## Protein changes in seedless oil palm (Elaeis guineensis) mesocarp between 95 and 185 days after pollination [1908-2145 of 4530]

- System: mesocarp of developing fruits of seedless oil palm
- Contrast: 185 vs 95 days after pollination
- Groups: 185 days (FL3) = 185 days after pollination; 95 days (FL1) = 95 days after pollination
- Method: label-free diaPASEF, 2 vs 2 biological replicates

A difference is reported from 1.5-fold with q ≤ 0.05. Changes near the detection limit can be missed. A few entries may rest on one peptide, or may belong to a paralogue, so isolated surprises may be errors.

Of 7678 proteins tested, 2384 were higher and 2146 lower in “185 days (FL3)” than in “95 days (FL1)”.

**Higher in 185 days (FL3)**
- XP_010934993.1 endoplasmic reticulum-Golgi intermediate compartment protein 3 (ncbi_105055004)	3.1×, 2/2 agree
- XP_010912784.1 probable diaminopimelate decarboxylase, chloroplastic (ncbi_105038619)	3.1×, 2/2 agree
- XP_010937011.1 protein NRT1/ PTR FAMILY 8.3 (ncbi_105056492)	3.1×, 2/2 agree
- XP_010943257.1 1-aminocyclopropane-1-carboxylate oxidase (ncbi_105061033)	3.1×, 2/2 agree
- XP_010916902.1 acyl-coenzyme A oxidase 2, peroxisomal (ncbi_105041633)	3.1×, 2/2 agree
- XP_019706201.1 actin-101 isoform X1 (ncbi_105045739)	3.1×, 2/2 agree
- XP_010913027.1 LOW QUALITY PROTEIN: sphingosine-1-phosphate lyase (ncbi_105038819)	3.1×, 2/2 agree
- XP_010937652.1 guanosine nucleotide diphosphate dissociation inhibitor At5g09550 (ncbi_105056957)	3.1×, 2/2 agree
- XP_010917594.1 glutathione reductase, chloroplastic isoform X1 (ncbi_105042176)	3.1×, 2/2 agree
- XP_010912986.1 protein NBR1 homolog (ncbi_105038783)	3.1×, 2/2 agree
- XP_010908347.2 cinnamoyl-CoA reductase 2 isoform X1 (ncbi_105034771)	3.1×, 2/2 agree
- XP_010931658.1 UDP-glucuronic acid decarboxylase 2 (ncbi_105052525)	3.1×, 2/2 agree
- XP_010910845.1 transmembrane 9 superfamily member 1 (ncbi_105036806)	3.1×, 2/2 agree
- XP_010906615.1 BAG family molecular chaperone regulator 7 (ncbi_105033484)	3.1×, 2/2 agree
- XP_010943040.1 protein TIC 22, chloroplastic isoform X1 (ncbi_105060884)	3.1×, 2/2 agree
- XP_019701476.1 phosphopantothenate--cysteine ligase 2 isoform X4 (ncbi_105060911)	3.1×, 2/2 agree
- XP_019703676.1 uncharacterized protein LOC105038302 (ncbi_105038302)	3.1×, 2/2 agree
- XP_010913661.1 LOW QUALITY PROTEIN: NADPH--cytochrome P450 reductase-like (ncbi_105039267)	3.1×, 2/2 agree
- XP_010919394.1 fructose-bisphosphate aldolase 1, chloroplastic (ncbi_105043516)	3×, 2/2 agree
- XP_010912626.1 probable inactive ATP-dependent zinc metalloprotease FTSHI 4, chloroplastic (ncbi_105038501)	3×, 2/2 agree
- XP_010918245.1 phosphoinositide phosphatase SAC6 isoform X1 (ncbi_105042656)	3×, 2/2 agree
- XP_010909778.1 uncharacterized protein LOC105035780 isoform X1 (ncbi_105035780)	3×, 2/2 agree
- XP_029123230.1 myosin-binding protein 1 isoform X1 (ncbi_105053151)	3×, 2/2 agree
- XP_010938536.1 villin-2 isoform X1 (ncbi_105057585)	3×, 2/2 agree
- XP_019703281.2 cytochrome c oxidase assembly factor 5 (ncbi_109505272)	3×, 2/2 agree
- XP_010935207.1 enoyl-CoA hydratase 2, peroxisomal (ncbi_105055161)	3×, 2/2 agree
- XP_010913331.1 probable sucrose-phosphate synthase 1 isoform X1 (ncbi_105039053)	3×, 2/2 agree
- XP_010904970.1 embryonic protein DC-8 isoform X1 (ncbi_105032270)	3×, 2/2 agree
- XP_010931373.1 protein FATTY ACID EXPORT 3, chloroplastic isoform X1 (ncbi_105052303)	3×, 2/2 agree
- XP_010932552.1 glutamine synthetase nodule isozyme (ncbi_105053181)	3×, 2/2 agree
- XP_010940243.1 outer envelope pore protein 21B, chloroplastic isoform X1 (ncbi_105058881)	3×, 2/2 agree
- XP_010931135.1 uncharacterized protein LOC105052123 (ncbi_105052123)	3×, 2/2 agree
- XP_010935762.1 deoxyhypusine hydroxylase-B (ncbi_105055595)	3×, 2/2 agree
- XP_010928309.1 tryptophan aminotransferase-related protein 3 (ncbi_105050098)	3×, 2/2 agree
- XP_010937053.1 sulfite reductase [ferredoxin], chloroplastic (ncbi_105056530)	3×, 2/2 agree
- XP_010942268.1 D-aminoacyl-tRNA deacylase isoform X1 (ncbi_105060305)	3×, 2/2 agree
- XP_010931139.1 uncharacterized protein At5g03900, chloroplastic (ncbi_105052127)	3×, 2/2 agree
- XP_010938380.1 uncharacterized protein LOC105057462 (ncbi_105057462)	3×, 2/2 agree
- XP_010939396.1 mitochondrial phosphate carrier protein 3, mitochondrial (ncbi_105058227)	3×, 2/2 agree
- XP_010938262.1 LOW QUALITY PROTEIN: probable glutamyl endopeptidase, chloroplastic (ncbi_105057354)	3×, 2/2 agree
- XP_010926082.1 fructose-bisphosphate aldolase 1, chloroplastic (ncbi_105048474)	3×, 2/2 agree
- XP_010915352.1 ATP-dependent 6-phosphofructokinase 3 (ncbi_105040501)	3×, 2/2 agree
- XP_010936642.1 uncharacterized protein LOC105056220 isoform X1 (ncbi_105056220)	3×, 2/2 agree
- XP_010924389.1 ras-related protein RABA1f (ncbi_105047250)	3×, 2/2 agree
- XP_010935002.1 uncharacterized protein LOC105055014 (ncbi_105055014)	3×, 2/2 agree
- XP_010941081.1 monodehydroascorbate reductase 5, chlorplastic isoform X1 (ncbi_105059480)	3×, 2/2 agree
- XP_010914535.1 protein transport protein SEC13 homolog B (ncbi_105039912)	3×, 2/2 agree
- XP_010912227.1 peroxiredoxin-2E-1, chloroplastic (ncbi_105038200)	3×, 2/2 agree
- XP_010926812.1 glucose-6-phosphate 1-dehydrogenase, chloroplastic isoform X1 (ncbi_105048984)	3×, 2/2 agree
- XP_010911541.1 ras-related protein RABC1 (ncbi_105037595)	3×, 2/2 agree
- XP_010909197.1 actin (ncbi_105035347)	3×, 2/2 agree
- XP_010943162.1 aminopeptidase P1 isoform X1 (ncbi_105060961)	3×, 2/2 agree
- XP_010924445.1 LOW QUALITY PROTEIN: protein KINESIN LIGHT CHAIN-RELATED 1 (ncbi_105047282)	2.9×, 2/2 agree
- XP_010933813.1 serine/arginine-rich splicing factor RS31 (ncbi_105054097)	2.9×, 2/2 agree
- XP_010941227.1 mannose-1-phosphate guanylyltransferase 1 (ncbi_105059585)	2.9×, 2/2 agree
- XP_010909578.1 amidophosphoribosyltransferase, chloroplastic (ncbi_105035651)	2.9×, 2/2 agree
- XP_019707580.1 polyadenylate-binding protein-interacting protein 6 isoform X1 (ncbi_105048456)	2.9×, 2/2 agree
- XP_010926705.2 LOW QUALITY PROTEIN: sulfite oxidase (ncbi_105048915)	2.9×, 2/2 agree
- XP_010930382.1 protein TRIGALACTOSYLDIACYLGLYCEROL 5, chloroplastic (ncbi_105051571)	2.9×, 2/2 agree
- XP_029121268.1 uncharacterized protein LOC105047933 isoform X2 (ncbi_105047933)	2.9×, 2/2 agree
- XP_010920897.1 lipid phosphate phosphatase gamma (ncbi_105044631)	2.9×, 2/2 agree
- XP_010938926.1 NADH--cytochrome b5 reductase 1 (ncbi_105057905)	2.9×, 2/2 agree
- XP_010920530.1 hsp70-binding protein 1 isoform X1 (ncbi_105044364)	2.9×, 2/2 agree
- XP_010922565.1 UPF0051 protein in atpA 3'region (ncbi_105045841)	2.9×, 2/2 agree
- XP_010933690.2 flavin-containing monooxygenase FMO GS-OX-like 5 (ncbi_105054019)	2.9×, 2/2 agree
- XP_010908359.1 protein NUCLEAR FUSION DEFECTIVE 4 isoform X1 (ncbi_105034781)	2.9×, 2/2 agree
- XP_019707886.1 uncharacterized protein LOC105050551 isoform X1 (ncbi_105050551)	2.9×, 2/2 agree
- XP_010905991.1 uncharacterized protein LOC105033043 isoform X1 (ncbi_105033043)	2.9×, 2/2 agree
- XP_010919668.1 uncharacterized Rho GTPase-activating protein At5g61530 (ncbi_105043706)	2.9×, 2/2 agree
- XP_010916550.1 transmembrane protein 87B (ncbi_105041322)	2.9×, 2/2 agree
- XP_010938774.1 basic 7S globulin (ncbi_105057778)	2.9×, 2/2 agree
- XP_010907071.1 UDP-glucuronic acid decarboxylase 6 (ncbi_105033832)	2.9×, 2/2 agree
- XP_010920011.1 protein AE7 isoform X1 (ncbi_105043960)	2.9×, 2/2 agree
- XP_010925323.1 coatomer subunit beta'-1 isoform X1 (ncbi_105047897)	2.9×, 2/2 agree
- XP_029123661.1 importin-5 isoform X1 (ncbi_105054748)	2.9×, 2/2 agree
- XP_010911579.1 uncharacterized protein LOC105037637, partial (ncbi_105037637)	2.9×, 2/2 agree
- XP_010940036.1 histidinol-phosphate aminotransferase, chloroplastic (ncbi_105058717)	2.9×, 2/2 agree
- XP_010922601.1 ubiquitin-activating enzyme E1 1 isoform X1 (ncbi_105045873)	2.9×, 2/2 agree
- XP_010941028.1 uncharacterized protein LOC105059435 (ncbi_105059435)	2.9×, 2/2 agree
- XP_010939210.1 UDP-arabinopyranose mutase 1 (ncbi_105058110)	2.9×, 2/2 agree

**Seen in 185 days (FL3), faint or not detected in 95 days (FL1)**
- XP_010917238.1 phenylalanine ammonia-lyase (ncbi_105041875)	2/2 replicates
- XP_029116173.1 phosphatidate cytidylyltransferase 5, chloroplastic isoform X1 (ncbi_105059512)	2/2 replicates
- XP_010933916.1 cytochrome P450 704C1 (ncbi_105054167)	2/2 replicates
- XP_010943350.1 amino acid transporter AVT6A (ncbi_105061092)	2/2 replicates
- XP_010911548.2 flavin-containing monooxygenase FMO GS-OX-like 3, partial (ncbi_105037607)	2/2 replicates
- XP_010930829.1 ammonium transporter 3 member 1 (ncbi_105051882)	2/2 replicates
- XP_019702475.1 uncharacterized protein LOC105034228 isoform X1 (ncbi_105034228)	2/2 replicates
- XP_010915157.1 acidic endochitinase (ncbi_105040367)	2/2 replicates
- XP_010939754.1 casein kinase II subunit alpha-2 (ncbi_105058499)	2/2 replicates
- XP_010918669.1 uncharacterized protein LOC105042950 (ncbi_105042950)	2/2 replicates
- XP_010939244.1 cysteine synthase 2 isoform X1 (ncbi_105058131)	2/2 replicates
- XP_010938960.1 U-box domain-containing protein 4 (ncbi_105057935)	2/2 replicates
- XP_010920497.1 PRA1 family protein A1 (ncbi_105044340)	2/2 replicates
- XP_010935363.1 sucrose synthase 7 (ncbi_105055284)	2/2 replicates
- XP_010938793.1 GDSL esterase/lipase At1g54790 (ncbi_105057793)	2/2 replicates
- XP_019707276.1 berberine bridge enzyme-like 18 (ncbi_105049152)	2/2 replicates
- XP_010927018.1 phospholipase A1-Igamma1, chloroplastic (ncbi_105049148)	2/2 replicates
- XP_010940951.1 uncharacterized protein LOC105059371 isoform X1 (ncbi_105059371)	2/2 replicates
- XP_010904665.1 protein app1 (ncbi_105032031)	2/2 replicates
- XP_010921973.1 gigaxonin (ncbi_105045402)	2/2 replicates
- XP_010922236.1 probable glycerol-3-phosphate dehydrogenase (ncbi_105045587)	2/2 replicates
- XP_010929469.1 5'-adenylylsulfate reductase 1, chloroplastic (ncbi_105050935)	2/2 replicates
- XP_010914495.1 dual specificity protein phosphatase PHS1 isoform X1 (ncbi_105039882)	2/2 replicates
- XP_010929043.2 SEC14 cytosolic factor (ncbi_105050645)	2/2 replicates
- XP_010918208.1 L-ascorbate oxidase homolog (ncbi_105042624)	2/2 replicates
- XP_010913240.1 probable protein phosphatase 2C 66 (ncbi_105038985)	2/2 replicates
- XP_010933586.1 uncharacterized protein LOC105053936 (ncbi_105053936)	2/2 replicates
- XP_019701565.2 vacuolar protein-sorting-associated protein 33 homolog (ncbi_105061150)	2/2 replicates
- XP_010933965.1 probable serine/threonine-protein kinase At1g01540 isoform X1 (ncbi_105054206)	2/2 replicates
- XP_010914827.1 phytochrome A isoform X1 (ncbi_105040132)	2/2 replicates
- XP_010934697.1 ABC transporter B family member 19-like (ncbi_105054801)	2/2 replicates
- XP_010927298.1 golgin subfamily A member 6-like protein 22 (ncbi_105049374)	2/2 replicates
- XP_010913869.1 brefeldin A-inhibited guanine nucleotide-exchange protein 1 isoform X1 (ncbi_105039433)	2/2 replicates
- XP_010935243.1 protein DETOXIFICATION 45, chloroplastic (ncbi_105055193)	2/2 replicates
- XP_019703477.1 extensin-2 (ncbi_105038149)	2/2 replicates
- XP_010936142.1 glycosyltransferase BC10 (ncbi_105055840)	2/2 replicates
- XP_010932224.1 probable cinnamyl alcohol dehydrogenase 1 (ncbi_105052938)	2/2 replicates
- XP_029117541.1 uncharacterized protein LOC105034751 isoform X1 (ncbi_105034751)	2/2 replicates
- XP_029121404.1 binding partner of ACD11 1 isoform X1 (ncbi_105048480)	2/2 replicates
- XP_010913649.1 4-coumarate--CoA ligase 2 (ncbi_105039259)	2/2 replicates
- XP_010908825.1 1-aminocyclopropane-1-carboxylate oxidase (ncbi_105035107)	2/2 replicates
- XP_010907652.1 uncharacterized protein LOC105034269 (ncbi_105034269)	2/2 replicates
- XP_010905739.1 BI1-like protein (ncbi_105032857)	2/2 replicates
- XP_010913001.1 probable metal-nicotianamine transporter YSL6 (ncbi_105038797)	2/2 replicates
- XP_010920641.1 cysteine-rich repeat secretory protein 55 (ncbi_105044442)	2/2 replicates
- XP_010909221.2 LOW QUALITY PROTEIN: cytochrome P450 71A1 (ncbi_105035372)	2/2 replicates
- XP_010936557.1 probable indole-3-acetic acid-amido synthetase GH3.8 (ncbi_105056155)	2/2 replicates
- XP_010914696.1 uncharacterized protein LOC105040021 isoform X1 (ncbi_105040021)	2/2 replicates
- XP_029118534.1 pirin-like protein isoform X1 (ncbi_105038940)	2/2 replicates
- XP_010923614.2 LOW QUALITY PROTEIN: presenilin-like protein At2g29900 (ncbi_105046657)	2/2 replicates
- XP_010933870.2 RHOMBOID-like protein 3 (ncbi_105054127)	2/2 replicates
- XP_010929629.1 translocon-associated protein subunit beta (ncbi_105051053)	2/2 replicates
- XP_019707035.1 carbonic anhydrase, chloroplastic (ncbi_105047151)	2/2 replicates
- XP_010938230.1 calcium-binding protein CP1 (ncbi_105057333)	2/2 replicates
- XP_010920711.1 vacuolar fusion protein MON1 homolog isoform X1 (ncbi_105044488)	2/2 replicates
- XP_010940435.2 ABC transporter F family member 3 (ncbi_105037883)	2/2 replicates
- XP_010940653.1 actin-related protein 2/3 complex subunit 1B (ncbi_105059134)	2/2 replicates
- XP_010905390.1 protein STRUBBELIG-RECEPTOR FAMILY 3 isoform X1 (ncbi_105032602)	2/2 replicates
- XP_010907547.1 uncharacterized protein LOC105034192 (ncbi_105034192)	2/2 replicates
- XP_010942156.1 trafficking protein particle complex II-specific subunit 120 homolog (ncbi_105060242)	2/2 replicates
- XP_010935067.1 guanine nucleotide-binding protein subunit beta isoform X1 (ncbi_105055063)	2/2 replicates
- XP_010923746.1 uncharacterized protein LOC105046751 (ncbi_105046751)	2/2 replicates
- XP_010921949.1 mitogen-activated protein kinase 15 (ncbi_105045385)	2/2 replicates
- XP_019706368.1 ISWI chromatin-remodeling complex ATPase CHR11 isoform X1 (ncbi_105045237)	2/2 replicates
- XP_010913461.1 metalloendoproteinase 2-MMP-like (ncbi_105039141)	2/2 replicates
- XP_010934914.1 caffeic acid 3-O-methyltransferase (ncbi_105054951)	2/2 replicates
- XP_010940410.1 uncharacterized protein LOC105058999 (ncbi_105058999)	2/2 replicates
- XP_010925104.1 N-terminal acetyltransferase A complex auxiliary subunit NAA15 isoform X1 (ncbi_105047744)	2/2 replicates
- XP_010939684.1 phospho-2-dehydro-3-deoxyheptonate aldolase 1, chloroplastic (ncbi_105058440)	2/2 replicates
- XP_010913170.1 beta-1,2-xylosyltransferase RCN11 (ncbi_105038937)	2/2 replicates
- XP_029119607.1 phospholipid-transporting ATPase 3 (ncbi_105042163)	2/2 replicates
- XP_010926109.1 protein VAC14 homolog isoform X1 (ncbi_105048491)	2/2 replicates
- XP_010909520.1 UPF0183 protein At3g51130 isoform X1 (ncbi_105035613)	2/2 replicates
- XP_010928412.1 centromere/kinetochore protein zw10 homolog (ncbi_105050186)	2/2 replicates
- XP_010928945.1 zinc finger CCCH domain-containing protein 36 (ncbi_105050561)	2/2 replicates
- XP_010912371.1 NDR1/HIN1-like protein 10 (ncbi_105038305)	2/2 replicates
- XP_010911332.2 26S proteasome non-ATPase regulatory subunit 2 homolog A-like, partial (ncbi_105037359)	2/2 replicates
- XP_010937814.1 folate synthesis bifunctional protein, mitochondrial isoform X1 (ncbi_105057066)	2/2 replicates
- XP_010917623.1 protein SPIRRIG isoform X1 (ncbi_105042201)	2/2 replicates

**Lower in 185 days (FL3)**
- XP_010916551.1 partner of Y14 and mago (ncbi_105041323)	3.1×, 2/2 agree
- XP_010930285.1 integrin-linked protein kinase 1 isoform X1 (ncbi_105051501)	3.1×, 2/2 agree
- XP_010913191.1 fasciclin-like arabinogalactan protein 7 (ncbi_105038952)	3×, 2/2 agree
- XP_010931837.1 zinc finger CCCH domain-containing protein 13 (ncbi_105052650)	3×, 2/2 agree
- XP_010921620.1 multiple organellar RNA editing factor 3, mitochondrial (ncbi_105045150)	3×, 2/2 agree
- XP_010925231.1 uncharacterized protein At2g34160 (ncbi_105047832)	3×, 2/2 agree
- XP_010940606.1 phenolic glucoside malonyltransferase 1 (ncbi_105059098)	3×, 2/2 agree
- XP_010906089.1 ATP-dependent Clp protease adapter protein CLPS1, chloroplastic (ncbi_105033123)	3×, 2/2 agree
- XP_010942657.1 LOW QUALITY PROTEIN: protein CURVATURE THYLAKOID 1D, chloroplastic (ncbi_105060581)	3×, 2/2 agree
- XP_010906056.1 60S acidic ribosomal protein P1 (ncbi_105033103)	3×, 2/2 agree
- XP_010935426.1 zinc finger CCCH domain-containing protein 32 (ncbi_105055362)	3×, 2/2 agree
- XP_010929928.1 cytochrome P450 71A1 (ncbi_105051280)	3×, 2/2 agree
- XP_010941603.1 probable LRR receptor-like serine/threonine-protein kinase At1g56130 isoform X1 (ncbi_105059842)	3×, 2/2 agree
- XP_010933227.1 LOW QUALITY PROTEIN: coiled-coil domain-containing protein 115 (ncbi_105053670)	3×, 2/2 agree
- XP_019704640.1 uncharacterized protein LOC105041649 (ncbi_105041649)	3×, 2/2 agree
- XP_010939484.1 ATP-dependent zinc metalloprotease FTSH 6, chloroplastic (ncbi_105058308)	3×, 2/2 agree
- XP_010930178.2 LOW QUALITY PROTEIN: phosphoglycolate phosphatase 1B, chloroplastic (ncbi_105051428)	3×, 2/2 agree
- XP_010926581.1 protein BOBBER 1 (ncbi_105048822)	3×, 2/2 agree
- XP_010942826.1 glucan endo-1,3-beta-glucosidase 7 (ncbi_105060712)	3×, 2/2 agree
- XP_019705836.1 expansin-B5 (ncbi_105043690)	3×, 2/2 agree
- XP_010929114.1 proteasome subunit beta type-3 (ncbi_105050696)	3×, 2/2 agree
- XP_010929518.1 tyrosyl-DNA phosphodiesterase 2 isoform X1 (ncbi_105050978)	3×, 2/2 agree
- XP_010905557.1 vesicle-associated protein 4-1 (ncbi_105032726)	3×, 2/2 agree
- XP_010923629.1 protein SPIRAL1-like 1 (ncbi_105046670)	3×, 2/2 agree
- XP_010932352.1 40S ribosomal protein SA (ncbi_105053046)	3×, 2/2 agree
- XP_029124082.1 mitochondrial fission 1 protein A isoform X1 (ncbi_105057622)	3×, 2/2 agree
- XP_010912228.1 histone deacetylase HDT2 (ncbi_105038201)	3×, 2/2 agree
- XP_010921912.1 ribosomal RNA-processing protein 17 (ncbi_105045359)	3×, 2/2 agree
- XP_010931737.1 transcription initiation factor TFIID subunit 13 (ncbi_105052582)	3×, 2/2 agree
- XP_029124493.1 uncharacterized protein LOC105059147 isoform X1 (ncbi_105059147)	3×, 2/2 agree
- XP_010926953.1 DNA-damage-repair/toleration protein DRT111, chloroplastic (ncbi_105049095)	3×, 2/2 agree
- XP_010918554.1 AT-hook motif nuclear-localized protein 9 (ncbi_105042889)	3×, 2/2 agree
- XP_010938721.3 50S ribosomal protein L1, chloroplastic, partial (ncbi_105057725)	3×, 2/2 agree
- XP_010909370.1 protein DJ-1 homolog D (ncbi_105035496)	3×, 2/2 agree
- XP_010940492.1 probable aquaporin PIP1-2 (ncbi_105059047)	3×, 2/2 agree
- XP_019705824.1 uncharacterized protein LOC105032407 (ncbi_105032407)	3×, 2/2 agree
- XP_010917869.1 uncharacterized protein LOC105042390 isoform X1 (ncbi_105042390)	3×, 2/2 agree
- XP_010940610.1 serine/threonine-protein phosphatase PP1 (ncbi_105059102)	3×, 2/2 agree
- XP_010919025.1 mitochondrial import inner membrane translocase subunit Tim13 (ncbi_105043249)	2.9×, 2/2 agree
- XP_010938384.1 60S ribosomal protein L22-2 (ncbi_105057467)	2.9×, 2/2 agree
- XP_010918360.1 aspartyl protease family protein 2 (ncbi_105042749)	2.9×, 2/2 agree
- XP_019703487.1 glycine-rich RNA-binding protein RZ1A (ncbi_105037991)	2.9×, 2/2 agree
- XP_010918744.1 uncharacterized protein LOC105043035 (ncbi_105043035)	2.9×, 2/2 agree
- XP_010939012.1 serine carboxypeptidase-like 17 isoform X1 (ncbi_105057967)	2.9×, 2/2 agree
- XP_010928887.1 65-kDa microtubule-associated protein 1 (ncbi_105050525)	2.9×, 2/2 agree
- XP_010929184.1 probable steroid-binding protein 3 (ncbi_105050749)	2.9×, 2/2 agree
- XP_010932202.1 uncharacterized protein At4g06744 (ncbi_105052912)	2.9×, 2/2 agree
- XP_010927934.1 uncharacterized protein LOC105049859 isoform X1 (ncbi_105049859)	2.9×, 2/2 agree
- XP_010938666.1 S-formylglutathione hydrolase (ncbi_105057679)	2.9×, 2/2 agree
- XP_010924503.1 aspartyl protease family protein 2 (ncbi_105047320)	2.9×, 2/2 agree
- XP_029121635.1 sm-like protein LSM8 isoform X1 (ncbi_105047393)	2.9×, 2/2 agree
- XP_010942241.1 transcription initiation factor IIA subunit 2 (ncbi_105060291)	2.9×, 2/2 agree
- XP_010910627.2 CBBY-like protein (ncbi_105051320)	2.9×, 2/2 agree
- XP_010939095.1 uncharacterized protein LOC105058027 (ncbi_105058027)	2.9×, 2/2 agree
- XP_010933211.3 photosystem II reaction center PSB28 protein, chloroplastic (ncbi_105053658)	2.9×, 2/2 agree
- XP_010931836.1 calcium homeostasis endoplasmic reticulum protein (ncbi_105052649)	2.9×, 2/2 agree
- XP_019703602.1 protein transport protein Sec61 subunit gamma (ncbi_105039585)	2.9×, 2/2 agree
- XP_010920890.1 transmembrane protein 209 (ncbi_105044628)	2.9×, 2/2 agree
- XP_010934501.1 light-harvesting complex-like protein 3 isotype 1, chloroplastic (ncbi_105054636)	2.9×, 2/2 agree
- XP_010928487.1 60S ribosomal protein L31 (ncbi_105050239)	2.9×, 2/2 agree
- XP_010943747.1 mitochondrial import inner membrane translocase subunit TIM8 (ncbi_105061410)	2.9×, 2/2 agree
- XP_010928597.1 potassium transporter 23 (ncbi_105050324)	2.9×, 2/2 agree
- XP_010924614.1 14-3-3-like protein D (ncbi_105047394)	2.9×, 2/2 agree
- XP_010920944.1 L-ascorbate peroxidase, cytosolic (ncbi_105044666)	2.9×, 2/2 agree
- XP_010923961.1 60S ribosomal protein L44 (ncbi_105046908)	2.9×, 2/2 agree
- XP_010917920.1 replication factor C subunit 1 isoform X1 (ncbi_105042420)	2.9×, 2/2 agree
- XP_010905200.1 small ribosomal subunit biogenesis GTPase RsgA 1, mitochondrial (ncbi_105032445)	2.9×, 2/2 agree
- XP_010910012.1 chalcone--flavonone isomerase (ncbi_105035984)	2.9×, 2/2 agree
- XP_010925314.1 46 kDa FK506-binding nuclear protein isoform X1 (ncbi_105047891)	2.9×, 2/2 agree
- XP_010923797.1 protease Do-like 5, chloroplastic isoform X1 (ncbi_105046777)	2.9×, 2/2 agree
- XP_010923265.1 zingipain-2 (ncbi_105046391)	2.8×, 2/2 agree
- XP_010939917.1 stress enhanced protein 1, chloroplastic (ncbi_105058632)	2.8×, 2/2 agree
- XP_010937204.1 peptidyl-prolyl cis-trans isomerase NIMA-interacting 4 (ncbi_105056638)	2.8×, 2/2 agree
- XP_010937996.2 alpha-galactosidase 3 isoform X1 (ncbi_105057194)	2.8×, 2/2 agree
- XP_010912836.1 uncharacterized protein LOC105038660 isoform X1 (ncbi_105038660)	2.8×, 2/2 agree
- XP_019703063.1 nucleolin 2 (ncbi_105035987)	2.8×, 2/2 agree
- XP_010920405.1 aquaporin PIP2-4 isoform X1 (ncbi_105044283)	2.8×, 2/2 agree
- XP_010913584.1 LOW QUALITY PROTEIN: RNA-binding protein 25 (ncbi_105039206)	2.8×, 2/2 agree
- XP_010941862.1 protein DMR6-LIKE OXYGENASE 2 (ncbi_105060011)	2.8×, 2/2 agree